## NOP1, rRNA 2'-O-methyltransferase fibrillarin in Candida albicans

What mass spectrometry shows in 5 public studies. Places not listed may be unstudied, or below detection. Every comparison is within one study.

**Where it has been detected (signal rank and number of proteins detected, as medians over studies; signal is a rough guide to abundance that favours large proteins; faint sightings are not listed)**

  cultured cells [no. 290 of 3600 (3 studies, 260 to 300)]
  bone marrow-derived macrophages (Mus musculus with Candida albicans) [no. 920 of 9300 (1 study)]

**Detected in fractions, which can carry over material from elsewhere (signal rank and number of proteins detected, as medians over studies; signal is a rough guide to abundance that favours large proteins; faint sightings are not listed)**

  cultured cells, mitochondria [no. 500 of 2000 (1 study)]

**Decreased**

  Lee medium vs YNB minimal medium, in Candida albicans SC5314 cells: 2.1x (n=4)